Stem-specific protein TSJT1, putative, expressed (LOC_Os11g05050), Oryza sativa

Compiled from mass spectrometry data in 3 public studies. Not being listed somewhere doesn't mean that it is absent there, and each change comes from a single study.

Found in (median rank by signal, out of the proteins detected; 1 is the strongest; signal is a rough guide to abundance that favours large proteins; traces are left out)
- leaf (Oryza sativa with Magnaporthe oryzae) — no. 300 of 2300 (1 study)
- shoot — no. 920 of 4300 (1 study)
- shoot (Oryza sativa with Rhizoctonia solani) — no. 990 of 4300 (1 study)
- leaf — no. 1100 of 4500 (2 studies, 270 to 1900)